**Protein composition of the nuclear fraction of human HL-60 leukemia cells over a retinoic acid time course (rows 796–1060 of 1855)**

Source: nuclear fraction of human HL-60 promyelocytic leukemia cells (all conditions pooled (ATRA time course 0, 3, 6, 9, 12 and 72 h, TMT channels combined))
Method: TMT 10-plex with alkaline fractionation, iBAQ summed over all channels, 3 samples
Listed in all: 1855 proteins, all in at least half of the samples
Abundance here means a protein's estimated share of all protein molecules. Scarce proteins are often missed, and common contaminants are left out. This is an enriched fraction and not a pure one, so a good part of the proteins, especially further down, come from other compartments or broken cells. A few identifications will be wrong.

TBC1D10B (TBC1 domain family member 10B) [Q4KMP7]: 47 ppm; MRRF (Ribosome-recycling factor, mitochondrial) [Q96E11]: 47 ppm; WDR46 (WD repeat-containing protein 46) [O15213]: 47 ppm; SLIRP (SRA stem-loop-interacting RNA-binding protein, mitochondrial) [Q9GZT3]: 47 ppm; SH3KBP1 (SH3 domain-containing kinase-binding protein 1) [Q96B97]: 47 ppm; RBM25 (RNA-binding protein 25) [P49756]: 46 ppm; JPT1 (Jupiter microtubule associated homolog 1) [Q9UK76]: 46 ppm; SSR4 (Translocon-associated protein subunit delta) [P51571]: 46 ppm; TMED10 (Transmembrane emp24 domain-containing protein 10) [P49755]: 46 ppm; CDCA8 (Borealin) [Q53HL2]: 46 ppm; UTP18 (U3 small nucleolar RNA-associated protein 18 homolog) [Q9Y5J1]: 46 ppm; CPSF7 (Cleavage and polyadenylation specificity factor subunit 7) [Q8N684]: 46 ppm; DCUN1D5 (DCN1-like protein 5) [Q9BTE7]: 46 ppm; CCNA2 (Cyclin-A2) [P20248]: 46 ppm; UTP11 (Probable U3 small nucleolar RNA-associated protein 11) [Q9Y3A2]: 46 ppm; PHF20L1 (PHD finger protein 20-like protein 1) [A8MW92]: 45 ppm.
RIOX2 (Ribosomal oxygenase 2) [Q8IUF8]: 45 ppm; RTN1 (Reticulon-1) [Q16799]: 45 ppm; IARS1 (Isoleucine--tRNA ligase, cytoplasmic) [P41252]: 45 ppm; AAAS (Aladin) [Q9NRG9]: 45 ppm; DNAJA2 (DnaJ homolog subfamily A member 2) [O60884]: 45 ppm; SAE1 (SUMO-activating enzyme subunit 1) [Q9UBE0]: 45 ppm; ATIC (Bifunctional purine biosynthesis protein ATIC) [P31939]: 45 ppm; MPHOSPH6 (M-phase phosphoprotein 6) [Q99547]: 45 ppm; RWDD4 (RWD domain-containing protein 4) [Q6NW29]: 44 ppm; MBD1 (Methyl-CpG-binding domain protein 1) [Q9UIS9]: 44 ppm; TOMM70 (Mitochondrial import receptor subunit TOM70) [O94826]: 44 ppm; ANXA6 (Annexin A6) [P08133]: 44 ppm; ESF1 (ESF1 homolog) [Q9H501]: 44 ppm; DCTPP1 (dCTP pyrophosphatase 1) [Q9H773]: 44 ppm; HNRNPUL1 (Heterogeneous nuclear ribonucleoprotein U-like protein 1) [Q9BUJ2]: 44 ppm; NDUFV1 (NADH dehydrogenase [ubiquinone] flavoprotein 1, mitochondrial) [P49821]: 44 ppm.
SPTAN1 (Spectrin alpha chain, non-erythrocytic 1) [Q13813]: 44 ppm; CYB5B (Cytochrome b5 type B) [O43169]: 44 ppm; DNAJC11 (DnaJ homolog subfamily C member 11) [Q9NVH1]: 43 ppm; NCKAP1L (Nck-associated protein 1-like) [P55160]: 43 ppm; RB1 (Retinoblastoma-associated protein) [P06400]: 43 ppm; ATXN2L (Ataxin-2-like protein) [Q8WWM7]: 43 ppm; SLC16A1 (Monocarboxylate transporter 1) [P53985]: 43 ppm; BCAP31 (B-cell receptor-associated protein 31) [P51572]: 43 ppm; METAP2 (Methionine aminopeptidase 2) [P50579]: 43 ppm; WIZ (Protein Wiz) [O95785]: 43 ppm; TBCB (Tubulin-folding cofactor B) [Q99426]: 43 ppm; VPS36 (Vacuolar protein-sorting-associated protein 36) [Q86VN1]: 43 ppm; HCLS1 (Hematopoietic lineage cell-specific protein) [P14317]: 43 ppm; SAMD1 (Sterile alpha motif domain-containing protein 1) [Q6SPF0]: 43 ppm; DTYMK (Thymidylate kinase) [P23919]: 42 ppm; THOC6 (THO complex subunit 6) [Q86W42]: 42 ppm.
NSMCE3 (Non-structural maintenance of chromosomes element 3 homolog) [Q96MG7]: 42 ppm; ADNP (Activity-dependent neuroprotector homeobox protein) [Q9H2P0]: 42 ppm; ILVBL (2-hydroxyacyl-CoA lyase 2) [A1L0T0]: 42 ppm; PRAM1 (PML-RARA-regulated adapter molecule 1) [Q96QH2]: 42 ppm; NUP153 (Nuclear pore complex protein Nup153) [P49790]: 42 ppm; HCFC1 (Host cell factor 1) [P51610]: 42 ppm; FLNA (Filamin-A) [P21333]: 42 ppm; UBE2V2/UBE2V1 (Ubiquitin-conjugating enzyme E2 variant 2) [Q15819]: 42 ppm; NDUFC2/NDUFC2-KCTD14 (NADH dehydrogenase [ubiquinone] 1 subunit C2) [O95298]: 42 ppm; TAOK3 (Serine/threonine-protein kinase TAO3) [Q9H2K8]: 42 ppm; NCF1/NCF1B/NCF1C (Neutrophil cytosol factor 1) [P14598]: 42 ppm; GARS1 (Glycine--tRNA ligase) [P41250]: 41 ppm; EFTUD2 (116 kDa U5 small nuclear ribonucleoprotein component) [Q15029]: 41 ppm; NIFK (MKI67 FHA domain-interacting nucleolar phosphoprotein) [Q9BYG3]: 41 ppm; BAG2 (BAG family molecular chaperone regulator 2) [O95816]: 41 ppm; CHAF1A (Chromatin assembly factor 1 subunit A) [Q13111]: 41 ppm.
PWP2 (Periodic tryptophan protein 2 homolog) [Q15269]: 41 ppm; ARHGAP17 (Rho GTPase-activating protein 17) [Q68EM7]: 40 ppm; THOC3 (THO complex subunit 3) [Q96J01]: 40 ppm; HELLS (Lymphoid-specific helicase) [Q9NRZ9]: 40 ppm; NUP98 (Nuclear pore complex protein Nup98-Nup96) [P52948]: 40 ppm; CDCA5 (Sororin) [Q96FF9]: 40 ppm; KIF2A (Kinesin-like protein KIF2A) [O00139]: 40 ppm; RANBP2 (E3 SUMO-protein ligase RanBP2) [P49792]: 40 ppm; DDX52 (Probable ATP-dependent RNA helicase DDX52) [Q9Y2R4]: 40 ppm; EXOSC4 (Exosome complex component RRP41) [Q9NPD3]: 40 ppm; RALA/RALB (Ras-related protein Ral-A) [P11233]: 40 ppm; AIFM1 (Apoptosis-inducing factor 1, mitochondrial) [O95831]: 40 ppm; DOCK8 (Dedicator of cytokinesis protein 8) [Q8NF50]: 39 ppm; ARHGEF1 (Rho guanine nucleotide exchange factor 1) [Q92888]: 39 ppm; ACLY (ATP-citrate synthase) [P53396]: 39 ppm; LRPPRC (Leucine-rich PPR motif-containing protein, mitochondrial) [P42704]: 39 ppm.
POLR2A (DNA-directed RNA polymerase II subunit RPB1) [P24928]: 39 ppm; NUP54 (Nucleoporin p54) [Q7Z3B4]: 39 ppm; EXOC3 (Exocyst complex component 3) [O60645]: 39 ppm; C8orf33 (UPF0488 protein C8orf33) [Q9H7E9]: 39 ppm; PPIL1 (Peptidyl-prolyl cis-trans isomerase-like 1) [Q9Y3C6]: 39 ppm; EIF3J (Eukaryotic translation initiation factor 3 subunit J) [O75822]: 39 ppm; SAP30 (Histone deacetylase complex subunit SAP30) [O75446]: 39 ppm; GNB1/GNB2/GNB4 (Guanine nucleotide-binding protein G(I)/G(S)/G(T) subunit beta-1) [P62873]: 38 ppm; NOM1 (Nucleolar MIF4G domain-containing protein 1) [Q5C9Z4]: 38 ppm; ZNF207 (BUB3-interacting and GLEBS motif-containing protein ZNF207) [O43670]: 38 ppm; SEC11C (Signal peptidase complex catalytic subunit SEC11C) [Q9BY50]: 38 ppm; ANAPC7 (Anaphase-promoting complex subunit 7) [Q9UJX3]: 38 ppm; TMEM201 (Transmembrane protein 201) [Q5SNT2]: 38 ppm; KPNA4 (Importin subunit alpha-3) [O00629]: 38 ppm; HPF1 (Histone PARylation factor 1) [Q9NWY4]: 38 ppm; EXOSC2 (Exosome complex component RRP4) [Q13868]: 38 ppm.
CYFIP1 (Cytoplasmic FMR1-interacting protein 1) [Q7L576]: 38 ppm; NUP62 (Nuclear pore glycoprotein p62) [P37198]: 38 ppm; RRP8 (Ribosomal RNA-processing protein 8) [O43159]: 37 ppm; PSME1 (Proteasome activator complex subunit 1) [Q06323]: 37 ppm; SLTM (SAFB-like transcription modulator) [Q9NWH9]: 37 ppm; NOC4L (Nucleolar complex protein 4 homolog) [Q9BVI4]: 37 ppm; CHEK1 (Serine/threonine-protein kinase Chk1) [O14757]: 37 ppm; TBL3 (Transducin beta-like protein 3) [Q12788]: 37 ppm; PPP1R12A (Protein phosphatase 1 regulatory subunit 12A) [O14974]: 37 ppm; ERP29 (Endoplasmic reticulum resident protein 29) [P30040]: 37 ppm; CD47 (Leukocyte surface antigen CD47) [Q08722]: 37 ppm; MANF (Mesencephalic astrocyte-derived neurotrophic factor) [P55145]: 37 ppm; RAB35 (Ras-related protein Rab-35) [Q15286]: 37 ppm; WDR3 (WD repeat-containing protein 3) [Q9UNX4]: 37 ppm; DIMT1 (Dimethyladenosine transferase) [Q9UNQ2]: 37 ppm; PGD (6-phosphogluconate dehydrogenase, decarboxylating) [P52209]: 37 ppm.
NKRF (NF-kappa-B-repressing factor) [O15226]: 37 ppm; SIN3A (Paired amphipathic helix protein Sin3a) [Q96ST3]: 37 ppm; NOC3L (Nucleolar complex protein 3 homolog) [Q8WTT2]: 37 ppm; ING5 (Inhibitor of growth protein 5) [Q8WYH8]: 36 ppm; AGPS (Alkyldihydroxyacetonephosphate synthase, peroxisomal) [O00116]: 36 ppm; GFI1 (Zinc finger protein Gfi-1) [Q99684]: 36 ppm; CAT (Catalase) [P04040]: 36 ppm; ASH2L (Set1/Ash2 histone methyltransferase complex subunit ASH2) [Q9UBL3]: 36 ppm; CNDP2 (Cytosolic non-specific dipeptidase) [Q96KP4]: 36 ppm; HEATR1 (HEAT repeat-containing protein 1) [Q9H583]: 36 ppm; TBL1XR1 (F-box-like/WD repeat-containing protein TBL1XR1) [Q9BZK7]: 36 ppm; PGRMC1 (Membrane-associated progesterone receptor component 1) [O00264]: 36 ppm; BCLAF1 (Bcl-2-associated transcription factor 1) [Q9NYF8]: 36 ppm; SRP54 (Signal recognition particle subunit SRP54) [P61011]: 36 ppm; SNRNP200 (U5 small nuclear ribonucleoprotein 200 kDa helicase) [O75643]: 36 ppm; TOX4 (TOX high mobility group box family member 4) [O94842]: 36 ppm.
NDUFB8 (NADH dehydrogenase [ubiquinone] 1 beta subcomplex subunit 8, mitochondrial) [O95169]: 36 ppm; RAB10 (Ras-related protein Rab-10) [P61026]: 36 ppm; LRPAP1 (Alpha-2-macroglobulin receptor-associated protein) [P30533]: 36 ppm; GATD3 (Glutamine amidotransferase-like class 1 domain-containing protein 3, mitochondrial) [P0DPI2]: 36 ppm; KDM1A (Lysine-specific histone demethylase 1A) [O60341]: 35 ppm; EZH2 (Histone-lysine N-methyltransferase EZH2) [Q15910]: 35 ppm; YBX3/YBX2 (Y-box-binding protein 3) [P16989]: 35 ppm; TIMM50 (Mitochondrial import inner membrane translocase subunit TIM50) [Q3ZCQ8]: 35 ppm; TPX2 (Targeting protein for Xklp2) [Q9ULW0]: 35 ppm; RBBP5 (Retinoblastoma-binding protein 5) [Q15291]: 35 ppm; PSMC6 (26S proteasome regulatory subunit 10B) [P62333]: 35 ppm; PINX1 (PIN2/TERF1-interacting telomerase inhibitor 1) [Q96BK5]: 35 ppm; CUL1 (Cullin-1) [Q13616]: 35 ppm; SKA2 (Spindle and kinetochore-associated protein 2) [Q8WVK7]: 35 ppm; EED (Polycomb protein EED) [O75530]: 35 ppm; RBM26 (RNA-binding protein 26) [Q5T8P6]: 35 ppm.
SIRT6 (NAD-dependent protein deacylase sirtuin-6) [Q8N6T7]: 35 ppm; DARS2 (Aspartate--tRNA ligase, mitochondrial) [Q6PI48]: 35 ppm; NOL11 (Nucleolar protein 11) [Q9H8H0]: 35 ppm; DPF2 (Zinc finger protein ubi-d4) [Q92785]: 35 ppm; IDH2 (Isocitrate dehydrogenase [NADP], mitochondrial) [P48735]: 35 ppm; SF1 (Splicing factor 1) [Q15637]: 34 ppm; SLC25A19 (Mitochondrial thiamine pyrophosphate carrier) [Q9HC21]: 34 ppm; NTHL1 (Endonuclease III-like protein 1) [P78549]: 34 ppm; ANAPC10 (Anaphase-promoting complex subunit 10) [Q9UM13]: 34 ppm; RTRAF (RNA transcription, translation and transport factor protein) [Q9Y224]: 34 ppm; ANPEP (Aminopeptidase N) [P15144]: 34 ppm; ECH1 (Delta(3,5)-Delta(2,4)-dienoyl-CoA isomerase, mitochondrial) [Q13011]: 34 ppm; PRPF6 (Pre-mRNA-processing factor 6) [O94906]: 34 ppm; LYAR (Cell growth-regulating nucleolar protein) [Q9NX58]: 34 ppm; PSMD1 (26S proteasome non-ATPase regulatory subunit 1) [A0A7I2V4A5]: 34 ppm; EXOSC8 (Exosome complex component RRP43) [Q96B26]: 34 ppm.
CDYL (Chromodomain Y-like protein) [Q9Y232]: 34 ppm; MEN1 (Menin) [O00255]: 34 ppm; AGPAT5 (1-acyl-sn-glycerol-3-phosphate acyltransferase epsilon) [Q9NUQ2]: 34 ppm; MTA1 (Metastasis-associated protein MTA1) [Q13330]: 34 ppm; RAE1 (mRNA export factor RAE1) [P78406]: 34 ppm; KPNA3 (Importin subunit alpha-4) [O00505]: 34 ppm; RAB14 (Ras-related protein Rab-14) [P61106]: 33 ppm; RNF168 (E3 ubiquitin-protein ligase RNF168) [Q8IYW5]: 33 ppm; NMT1/NMT2 (Glycylpeptide N-tetradecanoyltransferase 1) [P30419]: 33 ppm; DNTTIP2 (Deoxynucleotidyltransferase terminal-interacting protein 2) [Q5QJE6]: 33 ppm; KIF4A/KIF4B (Chromosome-associated kinesin KIF4A) [O95239]: 33 ppm; MTHFD1 (C-1-tetrahydrofolate synthase, cytoplasmic) [P11586]: 33 ppm; CWC15 (Spliceosome-associated protein CWC15 homolog) [Q9P013]: 33 ppm; DCXR (L-xylulose reductase) [Q7Z4W1]: 33 ppm; NDUFS2 (NADH dehydrogenase [ubiquinone] iron-sulfur protein 2, mitochondrial) [A0A7I2V5E2]: 33 ppm; RER1 (Protein RER1) [O15258]: 33 ppm.
RACGAP1 (Rac GTPase-activating protein 1) [Q9H0H5]: 33 ppm; SLC25A10 (Mitochondrial dicarboxylate carrier) [Q9UBX3]: 32 ppm; CCDC137 (Coiled-coil domain-containing protein 137) [Q6PK04]: 32 ppm; GDI2 (Rab GDP dissociation inhibitor beta) [P50395]: 32 ppm; CELF2 (CUGBP Elav-like family member 2) [O95319]: 32 ppm; CNPY2 (Protein canopy homolog 2) [Q9Y2B0]: 32 ppm; NUP205 (Nuclear pore complex protein Nup205) [Q92621]: 32 ppm; INTS13 (Integrator complex subunit 13) [Q9NVM9]: 32 ppm; RCL1 (RNA 3'-terminal phosphate cyclase-like protein) [Q9Y2P8]: 32 ppm; MRI1 (Methylthioribose-1-phosphate isomerase) [Q9BV20]: 32 ppm; DMAP1 (DNA methyltransferase 1-associated protein 1) [Q9NPF5]: 32 ppm; PXK (PX domain-containing protein kinase-like protein) [Q7Z7A4]: 32 ppm; SATB1 (DNA-binding protein SATB1) [Q01826]: 31 ppm; SRRM1 (Serine/arginine repetitive matrix protein 1) [Q8IYB3]: 31 ppm; MSL1 (Male-specific lethal 1 homolog) [Q68DK7]: 31 ppm; PARN (Poly(A)-specific ribonuclease PARN) [O95453]: 31 ppm.
ZNF740 (Zinc finger protein 740) [Q8NDX6]: 31 ppm; GSTO1 (Glutathione S-transferase omega-1) [P78417]: 31 ppm; ATP13A1 (Endoplasmic reticulum transmembrane helix translocase) [Q9HD20]: 31 ppm; TMED9 (Transmembrane emp24 domain-containing protein 9) [Q9BVK6]: 31 ppm; MTCH2 (Mitochondrial carrier homolog 2) [Q9Y6C9]: 31 ppm; CCNB1 (G2/mitotic-specific cyclin-B1) [P14635]: 31 ppm; WAPL (Wings apart-like protein homolog) [Q7Z5K2]: 31 ppm; GSPT1 (Eukaryotic peptide chain release factor GTP-binding subunit ERF3A) [P15170]: 31 ppm; ARL8B/ARL8A (ADP-ribosylation factor-like protein 8B) [Q9NVJ2]: 30 ppm; CMAS (N-acylneuraminate cytidylyltransferase) [Q8NFW8]: 30 ppm; MATK (Megakaryocyte-associated tyrosine-protein kinase) [P42679]: 30 ppm; SON (Protein SON) [P18583]: 30 ppm; CHTOP (Chromatin target of PRMT1 protein) [Q9Y3Y2]: 30 ppm; CSE1L (Exportin-2) [P55060]: 30 ppm; SYNCRIP (Heterogeneous nuclear ribonucleoprotein Q) [O60506]: 30 ppm; UTP15 (U3 small nucleolar RNA-associated protein 15 homolog) [Q8TED0]: 30 ppm.
C19orf53 (Leydig cell tumor 10 kDa protein homolog) [Q9UNZ5]: 30 ppm; SYNE3 (Nesprin-3) [Q6ZMZ3]: 30 ppm; PCMT1 (Protein-L-isoaspartate(D-aspartate) O-methyltransferase) [P22061]: 30 ppm; WDR5 (WD repeat-containing protein 5) [P61964]: 30 ppm; TXLNG (Gamma-taxilin) [Q9NUQ3]: 30 ppm; RBM17 (Splicing factor 45) [Q96I25]: 30 ppm; TPM4 (Tropomyosin alpha-4 chain) [P67936]: 30 ppm; SCAF11 (Protein SCAF11) [Q99590]: 30 ppm; MRPS31 (Small ribosomal subunit protein mS31) [Q92665]: 30 ppm; BRD3 (Bromodomain-containing protein 3) [Q15059]: 30 ppm; FH (Fumarate hydratase, mitochondrial) [P07954]: 30 ppm; CNPY3 (Protein canopy homolog 3) [Q9BT09]: 30 ppm; ATP6V1C1 (V-type proton ATPase subunit C 1) [P21283]: 30 ppm; FAM107B (Protein FAM107B) [Q9H098]: 29 ppm; DOK3 (Docking protein 3) [Q7L591]: 29 ppm; LRCH4 (Leucine-rich repeat and calponin homology domain-containing protein 4) [O75427]: 29 ppm.
DDX17 (Probable ATP-dependent RNA helicase DDX17) [Q92841]: 29 ppm; MEF2D (Myocyte-specific enhancer factor 2D) [Q14814]: 29 ppm; SHMT2 (Serine hydroxymethyltransferase, mitochondrial) [P34897]: 29 ppm; TP53BP1 (TP53-binding protein 1) [Q12888]: 29 ppm; HACD3 (Very-long-chain (3R)-3-hydroxyacyl-CoA dehydratase 3) [Q9P035]: 29 ppm; INTS3 (Integrator complex subunit 3) [Q68E01]: 29 ppm; NSUN5 (28S rRNA (cytosine-C(5))-methyltransferase) [Q96P11]: 29 ppm; ESYT1 (Extended synaptotagmin-1) [Q9BSJ8]: 29 ppm; FXR1 (RNA-binding protein FXR1) [P51114]: 29 ppm; DNAJB1 (DnaJ homolog subfamily B member 1) [P25685]: 29 ppm; CYB5A (Cytochrome b5) [P00167]: 29 ppm; TRAF3IP3 (TRAF3-interacting JNK-activating modulator) [Q9Y228]: 29 ppm; ZNF384 (Zinc finger protein 384) [Q8TF68]: 29 ppm; KPNA1 (Importin subunit alpha-5) [P52294]: 28 ppm; MPG (DNA-3-methyladenine glycosylase) [P29372]: 28 ppm; DOCK11 (Dedicator of cytokinesis protein 11) [Q5JSL3]: 28 ppm.
COMT (Catechol O-methyltransferase) [P21964]: 28 ppm; DDX19A/DDX19B (ATP-dependent RNA helicase DDX19A) [Q9NUU7]: 28 ppm; HMG20A (High mobility group protein 20A) [Q9NP66]: 28 ppm; PRMT1/PRMT8 (Protein arginine N-methyltransferase 1) [Q99873]: 28 ppm; ADSL (Adenylosuccinate lyase) [P30566]: 28 ppm; TLN1 (Talin-1) [Q9Y490]: 28 ppm; DCAF13 (DDB1- and CUL4-associated factor 13) [Q9NV06]: 28 ppm; ORC6 (Origin recognition complex subunit 6) [Q9Y5N6]: 28 ppm; MSH6 (DNA mismatch repair protein Msh6) [P52701]: 28 ppm; DNAJA1 (DnaJ homolog subfamily A member 1) [P31689]: 28 ppm; DLGAP5 (Disks large-associated protein 5) [Q15398]: 28 ppm; RNF40 (E3 ubiquitin-protein ligase BRE1B) [O75150]: 27 ppm; EHMT2 (Histone-lysine N-methyltransferase EHMT2) [Q96KQ7]: 27 ppm; PRPF38B (Pre-mRNA-splicing factor 38B) [Q5VTL8]: 27 ppm; NLE1 (Notchless protein homolog 1) [Q9NVX2]: 27 ppm; NOL12 (Nucleolar protein 12) [Q9UGY1]: 27 ppm.
PDCD6IP (Programmed cell death 6-interacting protein) [Q8WUM4]: 27 ppm; ROCK1 (Rho-associated protein kinase 1) [Q13464]: 27 ppm; ATAD1 (Outer mitochondrial transmembrane helix translocase) [Q8NBU5]: 27 ppm; FKBP8 (Peptidyl-prolyl cis-trans isomerase FKBP8) [Q14318]: 27 ppm; SRP68 (Signal recognition particle subunit SRP68) [Q9UHB9]: 27 ppm; NHERF1 (Na(+)/H(+) exchange regulatory cofactor NHE-RF1) [O14745]: 27 ppm; EIF5 (Eukaryotic translation initiation factor 5) [P55010]: 27 ppm; ANXA7 (Annexin A7) [P20073]: 27 ppm; PSMB7 (Proteasome subunit beta type-7) [Q99436]: 27 ppm.